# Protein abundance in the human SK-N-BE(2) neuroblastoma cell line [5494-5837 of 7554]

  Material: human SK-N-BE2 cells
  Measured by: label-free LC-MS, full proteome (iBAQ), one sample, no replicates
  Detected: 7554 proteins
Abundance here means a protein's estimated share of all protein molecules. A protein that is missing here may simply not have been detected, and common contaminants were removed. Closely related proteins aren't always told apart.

rank	gene	protein id	name	abundance (ppm)
5494	ZC3H13	Q5T200	Zinc finger CCCH domain-containing protein 13	4.9
5495	PTCD2	Q8WV60	Pentatricopeptide repeat-containing protein 2, mitochondrial	4.9
5496	DUS1L	Q6P1R4	tRNA-dihydrouridine(16/17) synthase [NAD(P)(+)]-like	4.9
5497	HIC2	Q96JB3	Hypermethylated in cancer 2 protein	4.9
5498	NFATC2IP	Q8NCF5	NFATC2-interacting protein	4.9
5499	MIS12	Q9H081	Protein MIS12 homolog	4.9
5500	NOA1	Q8NC60	Nitric oxide-associated protein 1	4.9
5501	MCL1	Q07820	Induced myeloid leukemia cell differentiation protein Mcl-1	4.9
5502	SGK3	Q96BR1	Serine/threonine-protein kinase Sgk3	4.9
5503	ERCC6	Q03468	DNA excision repair protein ERCC-6	4.9
5504	SUPT6H	Q7KZ85	Transcription elongation factor SPT6	4.9
5505	PIKFYVE	Q9Y2I7	1-phosphatidylinositol 3-phosphate 5-kinase	4.9
5506	STING1	Q86WV6	Stimulator of interferon genes protein	4.9
5507	GABPB2	Q8TAK5	GA-binding protein subunit beta-2	4.9
5508	MGRN1	O60291	E3 ubiquitin-protein ligase MGRN1	4.9
5509	TM7SF2	O76062	Delta(14)-sterol reductase TM7SF2	4.9
5510	DYNC2I2	Q96EX3	Cytoplasmic dynein 2 intermediate chain 2	4.9
5511	GNA12	Q03113	Guanine nucleotide-binding protein subunit alpha-12	4.9
5512	PGS1	Q32NB8	CDP-diacylglycerol--glycerol-3-phosphate 3-phosphatidyltransferase, mitochondrial	4.8
5513	JMY	Q8N9B5	Junction-mediating and -regulatory protein	4.8
5514	SUPT7L	O94864	STAGA complex 65 subunit gamma	4.8
5515	SGF29	Q96ES7	SAGA-associated factor 29	4.8
5516	PKN2	Q16513	Serine/threonine-protein kinase N2	4.8
5517	DENND1A	Q8TEH3	DENN domain-containing protein 1A	4.8
5518	NVL	O15381	Nuclear valosin-containing protein-like	4.8
5519	TTC13	Q8NBP0	Tetratricopeptide repeat protein 13	4.8
5520	MOB3A	Q96BX8	MOB kinase activator 3A	4.8
5521	HRAS	P01112	GTPase HRas	4.8
5522	DTWD2	Q8NBA8	tRNA-uridine aminocarboxypropyltransferase 2	4.8
5523	TSC1	Q92574	Hamartin	4.8
5524	PACSIN1	Q9BY11	Protein kinase C and casein kinase substrate in neurons protein 1	4.8
5525	GSTT1	P30711	Glutathione S-transferase theta-1	4.8
5526	GNAZ	P19086	Guanine nucleotide-binding protein G(z) subunit alpha	4.8
5527	PRMT9	Q6P2P2	Protein arginine N-methyltransferase 9	4.8
5528	DNAJC30	Q96LL9	DnaJ homolog subfamily C member 30, mitochondrial	4.8
5529	AASS	Q9UDR5	Alpha-aminoadipic semialdehyde synthase, mitochondrial	4.8
5530	ZNF76	P36508	Zinc finger protein 76	4.8
5531	UBR2	Q8IWV8	E3 ubiquitin-protein ligase UBR2	4.8
5532	LATS1	O95835	Serine/threonine-protein kinase LATS1	4.8
5533	URB1	O60287	Nucleolar pre-ribosomal-associated protein 1	4.8
5534	GSDMD	P57764	Gasdermin-D	4.8
5535	PCTP	Q9UKL6	Phosphatidylcholine transfer protein	4.8
5536	UBN1	Q9NPG3	Ubinuclein-1	4.8
5537	CBFA2T3	O75081	Protein CBFA2T3	4.8
5538	LILRB4	Q8NHJ6	Leukocyte immunoglobulin-like receptor subfamily B member 4	4.7
5539	PLPP7	Q8NBV4	Inactive phospholipid phosphatase 7	4.7
5540	TRAPPC2B/TRAPPC2	P0DI82	Trafficking protein particle complex subunit 2B	4.7
5541	APBA3	O96018	Amyloid-beta A4 precursor protein-binding family A member 3	4.7
5542	IGSF8	Q969P0	Immunoglobulin superfamily member 8	4.7
5543	SLIT3	O75094	Slit homolog 3 protein	4.7
5544	FAM3A	P98173	Protein FAM3A	4.7
5545	DCAF15	Q66K64	DDB1- and CUL4-associated factor 15	4.7
5546	PTPRR	Q15256	Receptor-type tyrosine-protein phosphatase R	4.7
5547	DPY19L3	Q6ZPD9	Protein C-mannosyl-transferase DPY19L3	4.7
5548	EXOG	Q9Y2C4	Nuclease EXOG, mitochondrial	4.7
5549	STAM2	O75886	Signal transducing adapter molecule 2	4.7
5550	CCDC97	Q96F63	Coiled-coil domain-containing protein 97	4.7
5551	SNIP1	Q8TAD8	Smad nuclear-interacting protein 1	4.7
5552	SCG3	Q8WXD2	Secretogranin-3	4.7
5553	TBC1D17	Q9HA65	TBC1 domain family member 17	4.7
5554	LPCAT4	Q643R3	Lysophospholipid acyltransferase LPCAT4	4.7
5555	TMEM223	A0PJW6	Transmembrane protein 223	4.7
5556	ARL15	Q9NXU5	ADP-ribosylation factor-like protein 15	4.7
5557	TBC1D20	Q96BZ9	TBC1 domain family member 20	4.7
5558	MAPKAP1	Q9BPZ7	Target of rapamycin complex 2 subunit MAPKAP1	4.7
5559	MTG2	Q9H4K7	Mitochondrial ribosome-associated GTPase 2	4.7
5560	NCEH1	Q6PIU2	Neutral cholesterol ester hydrolase 1	4.7
5561	ZZEF1	O43149	Zinc finger ZZ-type and EF-hand domain-containing protein 1	4.7
5562	KYNU	Q16719	Kynureninase	4.7
5563	RBMX2	Q9Y388	RNA-binding motif protein, X-linked 2	4.7
5564	ESAM	Q96AP7	Endothelial cell-selective adhesion molecule	4.7
5565	LRR1	Q96L50	Leucine-rich repeat protein 1	4.7
5566	SENP2	Q9HC62	Sentrin-specific protease 2	4.7
5567	AMMECR1L	Q6DCA0	AMMECR1-like protein	4.7
5568	CYP2U1	Q7Z449	Cytochrome P450 2U1	4.7
5569	SIAH1	Q8IUQ4	E3 ubiquitin-protein ligase SIAH1	4.7
5570	PIGO	Q8TEQ8	GPI ethanolamine phosphate transferase 3, catalytic subunit	4.7
5571	LIN9	Q5TKA1	Protein lin-9 homolog	4.7
5572	KLHL42	Q9P2K6	Kelch-like protein 42	4.7
5573	RASA1	P20936	Ras GTPase-activating protein 1	4.7
5574	MAPKAPK3	Q16644	MAP kinase-activated protein kinase 3	4.7
5575	NCF1C/NCF1/NCF1B	A8MVU1	Putative neutrophil cytosol factor 1C	4.7
5576	HEBP1	Q9NRV9	Heme-binding protein 1	4.7
5577	NUFIP1	Q9UHK0	FMR1-interacting protein NUFIP1	4.6
5578	B4GALT7	Q9UBV7	Beta-1,4-galactosyltransferase 7	4.6
5579	PPP1R13B	Q96KQ4	Apoptosis-stimulating of p53 protein 1	4.6
5580	MARF1	Q9Y4F3	Meiosis regulator and mRNA stability factor 1	4.6
5581	LZTS2	Q9BRK4	Leucine zipper putative tumor suppressor 2	4.6
5582	ARK2N	Q96B23	Protein ARK2N	4.6
5583	CDC42EP1	Q00587	Cdc42 effector protein 1	4.6
5584	ZNF146	Q15072	Zinc finger protein OZF	4.6
5585	SOS1	Q07889	Son of sevenless homolog 1	4.6
5586	MNT	Q99583	Max-binding protein MNT	4.6
5587	PHC3	Q8NDX5	Polyhomeotic-like protein 3	4.6
5588	TANGO6	Q9C0B7	Transport and Golgi organization protein 6 homolog	4.6
5589	MINK1	Q8N4C8	Misshapen-like kinase 1	4.6
5590	ATAT1	Q5SQI0	Alpha-tubulin N-acetyltransferase 1	4.6
5591	TSC22D2	O75157	TSC22 domain family protein 2	4.6
5592	ARMC9	Q7Z3E5	LisH domain-containing protein ARMC9	4.6
5593	SCARA3	Q6AZY7	Scavenger receptor class A member 3	4.6
5594	MED25	Q71SY5	Mediator of RNA polymerase II transcription subunit 25	4.6
5595	PSD3	Q9NYI0	PH and SEC7 domain-containing protein 3	4.6
5596	USP4	Q13107	Ubiquitin carboxyl-terminal hydrolase 4	4.6
5597	EXT2	Q93063	Exostosin-2	4.6
5598	BCL10	O95999	B-cell lymphoma/leukemia 10	4.5
5599	STN1	Q9H668	CST complex subunit STN1	4.5
5600	ZNF280D	Q6N043	Zinc finger protein 280D	4.5
5601	DLX6/DLX1	P56179	Homeobox protein DLX-6	4.5
5602	FAM234A	Q9H0X4	Protein FAM234A	4.5
5603	ETNK1	Q9HBU6	Ethanolamine kinase 1	4.5
5604	SPATA20	Q8TB22	Spermatogenesis-associated protein 20	4.5
5605	CASTOR2	A6NHX0	Cytosolic arginine sensor for mTORC1 subunit 2	4.5
5606	HPS5	Q9UPZ3	BLOC-2 complex member HPS5	4.5
5607	ATG2A	Q2TAZ0	Autophagy-related protein 2 homolog A	4.5
5608	ZBTB33	Q86T24	Transcriptional regulator Kaiso	4.5
5609	CC2D1B	Q5T0F9	Coiled-coil and C2 domain-containing protein 1B	4.5
5610	FBXL4	Q9UKA2	F-box/LRR-repeat protein 4	4.5
5611	TPST1	O60507	Protein-tyrosine sulfotransferase 1	4.5
5612	CSNK1D	P48730	Casein kinase I isoform delta	4.4
5613	NEU1	Q99519	Sialidase-1	4.4
5614	DCUN1D3	Q8IWE4	DCN1-like protein 3	4.4
5615	RPH3A	Q9Y2J0	Rabphilin-3A	4.4
5616	H6PD	O95479	GDH/6PGL endoplasmic bifunctional protein	4.4
5617	NCKIPSD	Q9NZQ3	NCK-interacting protein with SH3 domain	4.4
5618	C11orf68	Q9H3H3	UPF0696 protein C11orf68	4.4
5619	PTGFRN	Q9P2B2	Prostaglandin F2 receptor negative regulator	4.4
5620	LIPT2	A6NK58	Octanoyl-[acyl-carrier-protein]:protein N-octanoyltransferase LIPT2, mitochondrial	4.4
5621	MID1IP1	Q9NPA3	Mid1-interacting protein 1	4.4
5622	REEP2	Q9BRK0	Receptor expression-enhancing protein 2	4.4
5623	CACTIN	Q8WUQ7	Splicing factor Cactin	4.4
5624	RMND1	Q9NWS8	Required for meiotic nuclear division protein 1 homolog	4.4
5625	RNF2	Q99496	E3 ubiquitin-protein ligase RING2	4.4
5626	SMC1B	Q8NDV3	Structural maintenance of chromosomes protein 1B	4.4
5627	RAPH1	Q70E73	Ras-associated and pleckstrin homology domains-containing protein 1	4.4
5628	PLPPR4	Q7Z2D5	Phospholipid phosphatase-related protein type 4	4.4
5629	DPH7	Q9BTV6	Diphthine methyltransferase	4.4
5630	SMAD3	P84022	Mothers against decapentaplegic homolog 3	4.4
5631	DOCK2	Q92608	Dedicator of cytokinesis protein 2	4.4
5632	LEF1	Q9UJU2	Lymphoid enhancer-binding factor 1	4.4
5633	SEC14L1	Q92503	SEC14-like protein 1	4.4
5634	RFLNB	Q8N5W9	Refilin-B	4.4
5635	SNX33	Q8WV41	Sorting nexin-33	4.4
5636	COMMD4	Q9H0A8	COMM domain-containing protein 4	4.4
5637	CLDND1	D6RC11	Claudin domain-containing protein 1	4.4
5638	EML1	O00423	Echinoderm microtubule-associated protein-like 1	4.4
5639	ZFAND3	Q9H8U3	AN1-type zinc finger protein 3	4.4
5640	PTPRU	Q92729	Receptor-type tyrosine-protein phosphatase U	4.4
5641	HNRNPH2	P55795	Heterogeneous nuclear ribonucleoprotein H2	4.4
5642	SLC4A7	Q9Y6M7	Sodium bicarbonate cotransporter 3	4.4
5643	DOCK6	Q96HP0	Dedicator of cytokinesis protein 6	4.4
5644	RB1CC1	Q8TDY2	RB1-inducible coiled-coil protein 1	4.4
5645	PI4K2B	Q8TCG2	Phosphatidylinositol 4-kinase type 2-beta	4.4
5646	DOCK8	Q8NF50	Dedicator of cytokinesis protein 8	4.3
5647	DDA1	Q9BW61	DET1- and DDB1-associated protein 1	4.3
5648	DYRK1A	Q13627	Dual specificity tyrosine-phosphorylation-regulated kinase 1A	4.3
5649	INO80B	Q9C086	INO80 complex subunit B	4.3
5650	SENP8	Q96LD8	Sentrin-specific protease 8	4.3
5651	VIRMA	Q69YN4	Protein virilizer homolog	4.3
5652	FAAH	O00519	Fatty-acid amide hydrolase 1	4.3
5653	DGKZ	Q13574	Diacylglycerol kinase zeta	4.3
5654	UNC13D	Q70J99	Protein unc-13 homolog D	4.3
5655	AGPAT4	Q9NRZ5	1-acyl-sn-glycerol-3-phosphate acyltransferase delta	4.3
5656	RAPGEF6	Q8TEU7	Rap guanine nucleotide exchange factor 6	4.3
5657	LRRK1	Q38SD2	Leucine-rich repeat serine/threonine-protein kinase 1	4.3
5658	PIEZO1	Q92508	Piezo-type mechanosensitive ion channel component 1	4.3
5659	TRAF3	Q13114	TNF receptor-associated factor 3	4.3
5660	CMPK2	Q5EBM0	UMP-CMP kinase 2, mitochondrial	4.3
5661	C2orf69	Q8N8R5	Mitochondrial protein C2orf69	4.3
5662	NOL10	Q9BSC4	Nucleolar protein 10	4.3
5663	NEIL2	Q969S2	Endonuclease 8-like 2	4.3
5664	TTC21B	Q7Z4L5	Tetratricopeptide repeat protein 21B	4.3
5665	ANKRD13D	Q6ZTN6	Ankyrin repeat domain-containing protein 13D	4.3
5666	ANKRD13A	Q8IZ07	Ankyrin repeat domain-containing protein 13A	4.3
5667	RBM23	Q86U06	Probable RNA-binding protein 23	4.3
5668	TARS3	A2RTX5	Threonine--tRNA ligase 2, cytoplasmic	4.3
5669	AURKB	Q96GD4	Aurora kinase B	4.3
5670	BBX	Q8WY36	HMG box transcription factor BBX	4.3
5671	PNPLA6	Q8IY17	Patatin-like phospholipase domain-containing protein 6	4.3
5672	NR3C1	P04150	Glucocorticoid receptor	4.3
5673	POLG2	Q9UHN1	DNA polymerase subunit gamma-2	4.3
5674	KANSL3	Q9P2N6	KAT8 regulatory NSL complex subunit 3	4.3
5675	ZFHX3	Q15911	Zinc finger homeobox protein 3	4.3
5676	GSPT2	Q8IYD1	Eukaryotic peptide chain release factor GTP-binding subunit ERF3B	4.2
5677	HELB	Q8NG08	DNA helicase B	4.2
5678	CRBN	Q96SW2	Protein cereblon	4.2
5679	VPS54	Q9P1Q0	Vacuolar protein sorting-associated protein 54	4.2
5680	FBXL19	Q6PCT2	F-box/LRR-repeat protein 19	4.2
5681	MKNK1	Q9BUB5	MAP kinase-interacting serine/threonine-protein kinase 1	4.2
5682	NFIB	O00712	Nuclear factor 1 B-type	4.2
5683	ARFRP1	Q13795	ADP-ribosylation factor-related protein 1	4.2
5684	ATP2B1	P20020	Plasma membrane calcium-transporting ATPase 1	4.2
5685	GGT6	Q6P531	Glutathione hydrolase 6	4.2
5686	SERGEF	Q9UGK8	Secretion-regulating guanine nucleotide exchange factor	4.2
5687	NFATC3	Q12968	Nuclear factor of activated T-cells, cytoplasmic 3	4.2
5688	SLC4A4	Q9Y6R1	Electrogenic sodium bicarbonate cotransporter 1	4.2
5689	SNTB1	Q13884	Beta-1-syntrophin	4.2
5690	GPR89A/GPR89B	B7ZAQ6	Golgi pH regulator A	4.2
5691	SRGAP1	Q7Z6B7	SLIT-ROBO Rho GTPase-activating protein 1	4.2
5692	SCLT1	Q96NL6	Sodium channel and clathrin linker 1	4.2
5693	MRPL34	Q9BQ48	Large ribosomal subunit protein bL34m	4.2
5694	DIS3L	Q8TF46	DIS3-like exonuclease 1	4.2
5695	WEE1	P30291	Wee1-like protein kinase	4.2
5696	B4GALT5	O43286	Beta-1,4-galactosyltransferase 5	4.2
5697	SNX18	Q96RF0	Sorting nexin-18	4.2
5698	VAMP4	O75379	Vesicle-associated membrane protein 4	4.2
5699	RND3	P61587	Rho-related GTP-binding protein RhoE	4.2
5700	AGPAT1	Q99943	1-acyl-sn-glycerol-3-phosphate acyltransferase alpha	4.2
5701	SECISBP2	Q96T21	Selenocysteine insertion sequence-binding protein 2	4.2
5702	TMEM219	Q86XT9	Insulin-like growth factor-binding protein 3 receptor	4.2
5703	PPP1R35	Q8TAP8	Protein phosphatase 1 regulatory subunit 35	4.1
5704	TPBG	Q13641	Trophoblast glycoprotein	4.1
5705	LMCD1	Q9NZU5	LIM and cysteine-rich domains protein 1	4.1
5706	CLASRP	Q8N2M8	CLK4-associating serine/arginine rich protein	4.1
5707	SLC25A33	Q9BSK2	Solute carrier family 25 member 33	4.1
5708	MLST8	Q9BVC4	Target of rapamycin complex subunit LST8	4.1
5709	E2F3	O00716	Transcription factor E2F3	4.1
5710	PALD1	Q9ULE6	Paladin	4.1
5711	PAPOLG	Q9BWT3	Poly(A) polymerase gamma	4.1
5712	FMNL3	Q8IVF7	Formin-like protein 3	4.1
5713	ARMCX2	Q7L311	Armadillo repeat-containing X-linked protein 2	4.1
5714	NUBP2	Q9Y5Y2	Cytosolic Fe-S cluster assembly factor NUBP2	4.1
5715	GSTM1	P09488	Glutathione S-transferase Mu 1	4.1
5716	PPDPF	Q9H3Y8	Pancreatic progenitor cell differentiation and proliferation factor	4.1
5717	ATP11A	P98196	Phospholipid-transporting ATPase IH	4.1
5718	PCMTD1	Q96MG8	Protein-L-isoaspartate O-methyltransferase domain-containing protein 1	4.1
5719	WDR76	Q9H967	WD repeat-containing protein 76	4.1
5720	PJA2	O43164	E3 ubiquitin-protein ligase Praja-2	4.1
5721	NAB1	Q13506	NGFI-A-binding protein 1	4.1
5722	PNPLA8	Q9NP80	Calcium-independent phospholipase A2-gamma	4.1
5723	TYSND1	Q2T9J0	Peroxisomal leader peptide-processing protease	4.1
5724	SNAPC4	Q5SXM2	snRNA-activating protein complex subunit 4	4.1
5725	ADA2	Q9NZK5	Adenosine deaminase 2	4.1
5726	GADD45GIP1	Q8TAE8	Large ribosomal subunit protein mL64	4.1
5727	CNPY4	Q8N129	Protein canopy homolog 4	4.1
5728	NAALAD2	Q9Y3Q0	N-acetylated-alpha-linked acidic dipeptidase 2	4.1
5729	SORBS2	O94875	Sorbin and SH3 domain-containing protein 2	4.1
5730	CD5	P06127	T-cell surface glycoprotein CD5	4.1
5731	UNC13C	Q8NB66	Protein unc-13 homolog C	4.1
5732	LPXN	O60711	Leupaxin	4
5733	RBFA	Q8N0V3	Putative ribosome-binding factor A, mitochondrial	4
5734	CDR2L	Q86X02	Cerebellar degeneration-related protein 2-like	4
5735	CHD2	O14647	Chromodomain-helicase-DNA-binding protein 2	4
5736	ST3GAL6	Q9Y274	Type 2 lactosamine alpha-2,3-sialyltransferase	4
5737	FAAP100	Q0VG06	Fanconi anemia core complex-associated protein 100	4
5738	PDLIM2	Q96JY6	PDZ and LIM domain protein 2	4
5739	GOLPH3L	Q9H4A5	Golgi phosphoprotein 3-like	4
5740	UTP6	Q9NYH9	U3 small nucleolar RNA-associated protein 6 homolog	4
5741	ZNF22	P17026	Zinc finger protein 22	4
5742	RNF31	Q96EP0	E3 ubiquitin-protein ligase RNF31	4
5743	B3GALT6	Q96L58	Beta-1,3-galactosyltransferase 6	4
5744	ANKRD44	Q8N8A2	Serine/threonine-protein phosphatase 6 regulatory ankyrin repeat subunit B	4
5745	CNST	Q6PJW8	Consortin	4
5746	PPP1R21	Q6ZMI0	Protein phosphatase 1 regulatory subunit 21	4
5747	CYB5R4	Q7L1T6	Cytochrome b5 reductase 4	4
5748	IP6K1	Q92551	Inositol hexakisphosphate kinase 1	4
5749	UNC5B	Q8IZJ1	Netrin receptor UNC5B	4
5750	ZBED1	O96006	E3 SUMO-protein ligase ZBED1	4
5751	CHPF2	Q9P2E5	Chondroitin sulfate glucuronyltransferase	4
5752	SULF2	Q8IWU5	Extracellular sulfatase Sulf-2	4
5753	CDC40	O60508	Pre-mRNA-processing factor 17	4
5754	FOXP1	Q9H334	Forkhead box protein P1	4
5755	AGFG2	O95081	Arf-GAP domain and FG repeat-containing protein 2	4
5756	BLTP3A	Q6BDS2	Bridge-like lipid transfer protein family member 3A	4
5757	TBC1D10A	Q9BXI6	TBC1 domain family member 10A	3.9
5758	ARHGAP12	Q8IWW6	Rho GTPase-activating protein 12	3.9
5759	AP4B1	Q9Y6B7	AP-4 complex subunit beta-1	3.9
5760	TNRC6C	Q9HCJ0	Trinucleotide repeat-containing gene 6C protein	3.9
5761	KMT2D	O14686	Histone-lysine N-methyltransferase 2D	3.9
5762	TASOR	Q9UK61	Protein TASOR	3.9
5763	MSI2	Q96DH6	RNA-binding protein Musashi homolog 2	3.9
5764	AKAP9	Q99996	A-kinase anchor protein 9	3.9
5765	FBXW9	Q5XUX1	F-box/WD repeat-containing protein 9	3.9
5766	TACC2	O95359	Transforming acidic coiled-coil-containing protein 2	3.9
5767	BAP1	Q92560	Ubiquitin carboxyl-terminal hydrolase BAP1	3.9
5768	PPFIA3	O75145	Liprin-alpha-3	3.9
5769	HYCC2	Q8IXS8	Hyccin 2	3.9
5770	UEVLD	Q8IX04	Ubiquitin-conjugating enzyme E2 variant 3	3.9
5771	TONSL	Q96HA7	Tonsoku-like protein	3.9
5772	KIAA2013	Q8IYS2	Uncharacterized protein KIAA2013	3.9
5773	RTN2	O75298	Reticulon-2	3.9
5774	ACACB	O00763	Acetyl-CoA carboxylase 2	3.9
5775	RNF13	O43567	E3 ubiquitin-protein ligase RNF13	3.9
5776	HAUS4	Q9H6D7	HAUS augmin-like complex subunit 4	3.9
5777	FARS2	O95363	Phenylalanine--tRNA ligase, mitochondrial	3.9
5778	PAM	P19021	Peptidyl-glycine alpha-amidating monooxygenase	3.9
5779	MANBA	O00462	Beta-mannosidase	3.9
5780	FBXL6	Q8N531	F-box/LRR-repeat protein 6	3.9
5781	FAM111B	Q6SJ93	Serine protease FAM111B	3.9
5782	FBXO3	Q9UK99	F-box only protein 3	3.9
5783	NUP37	Q8NFH4	Nucleoporin Nup37	3.9
5784	PDE4DIP	Q5VU43	Myomegalin	3.9
5785	ANKIB1	Q9P2G1	Ankyrin repeat and IBR domain-containing protein 1	3.9
5786	ANKRD52	Q8NB46	Serine/threonine-protein phosphatase 6 regulatory ankyrin repeat subunit C	3.9
5787	ATP13A3	Q9H7F0	Polyamine-transporting ATPase 13A3	3.9
5788	EHBP1L1	Q8N3D4	EH domain-binding protein 1-like protein 1	3.9
5789	C18orf21	Q32NC0	UPF0711 protein C18orf21	3.9
5790	AHDC1	Q5TGY3	Transcription factor Gibbin	3.9
5791	METTL8	Q9H825	tRNA N(3)-cytidine methyltransferase METTL8, mitochondrial	3.9
5792	CETN3	O15182	Centrin-3	3.9
5793	SMTN	P53814	Smoothelin	3.8
5794	KBTBD4	Q9NVX7	Kelch repeat and BTB domain-containing protein 4	3.8
5795	RMND5A	Q9H871	E3 ubiquitin-protein transferase RMND5A	3.8
5796	SLC35F2	Q8IXU6	Solute carrier family 35 member F2	3.8
5797	RERE	Q9P2R6	Arginine-glutamic acid dipeptide repeats protein	3.8
5798	TAF1B	Q53T94	TATA box-binding protein-associated factor RNA polymerase I subunit B	3.8
5799	LENG1	Q96BZ8	Leukocyte receptor cluster member 1	3.8
5800	PLEKHG3	A1L390	Pleckstrin homology domain-containing family G member 3	3.8
5801	PISD	Q9UG56	Phosphatidylserine decarboxylase proenzyme, mitochondrial	3.8
5802	ZNF608	Q9ULD9	Zinc finger protein 608	3.8
5803	EPC2	Q52LR7	Enhancer of polycomb homolog 2	3.8
5804	ZCCHC7	Q8N3Z6	Zinc finger CCHC domain-containing protein 7	3.8
5805	ANKRD16	Q6P6B7	Ankyrin repeat domain-containing protein 16	3.8
5806	USP30	Q70CQ3	Ubiquitin carboxyl-terminal hydrolase 30	3.8
5807	MPHOSPH9	Q99550	M-phase phosphoprotein 9	3.8
5808	NPAT	Q14207	Protein NPAT	3.8
5809	METTL17	Q9H7H0	Ribosome assembly protein METTL17, mitochondrial	3.8
5810	FAM118A	Q9NWS6	Protein FAM118A	3.8
5811	ISG20L2	Q9H9L3	Interferon-stimulated 20 kDa exonuclease-like 2	3.8
5812	NAGPA	Q9UK23	N-acetylglucosamine-1-phosphodiester alpha-N-acetylglucosaminidase	3.8
5813	TADA3	O75528	Transcriptional adapter 3	3.8
5814	SCAP	Q12770	Sterol regulatory element-binding protein cleavage-activating protein	3.8
5815	CARD19	Q96LW7	Caspase recruitment domain-containing protein 19	3.8
5816	MAP4K3	Q8IVH8	Mitogen-activated protein kinase kinase kinase kinase 3	3.8
5817	TGS1	Q96RS0	Trimethylguanosine synthase	3.8
5818	C1GALT1C1	Q96EU7	C1GALT1-specific chaperone 1	3.8
5819	PTPDC1	A2A3K4	Protein tyrosine phosphatase domain-containing protein 1	3.8
5820	GALNT7	Q86SF2	N-acetylgalactosaminyltransferase 7	3.8
5821	MKRN1	Q9UHC7	E3 ubiquitin-protein ligase makorin-1	3.8
5822	MPV17L2	Q567V2	Mpv17-like protein 2	3.8
5823	SFRP1	Q8N474	Secreted frizzled-related protein 1	3.8
5824	HCN1	O60741	Potassium/sodium hyperpolarization-activated cyclic nucleotide-gated channel 1	3.8
5825	AFG1L	Q8WV93	AFG1-like ATPase	3.8
5826	CD180	Q99467	CD180 antigen	3.8
5827	SAV1	Q9H4B6	Protein salvador homolog 1	3.8
5828	MMAA	Q8IVH4	Methylmalonic aciduria type A protein, mitochondrial	3.7
5829	MYO1D	O94832	Unconventional myosin-Id	3.7
5830	PNO1	Q9NRX1	RNA-binding protein PNO1	3.7
5831	TM7SF3	Q9NS93	Transmembrane 7 superfamily member 3	3.7
5832	ZHX1	Q9UKY1	Zinc fingers and homeoboxes protein 1	3.7
5833	NR2C1	P13056	Nuclear receptor subfamily 2 group C member 1	3.7
5834	PAN3	Q58A45	PAN2-PAN3 deadenylation complex subunit PAN3	3.7
5835	NDOR1	Q9UHB4	NADPH-dependent diflavin oxidoreductase 1	3.7
5836	KDM5C	P41229	Lysine-specific demethylase 5C	3.7
5837	ZNF395	Q9H8N7	Zinc finger protein 395	3.7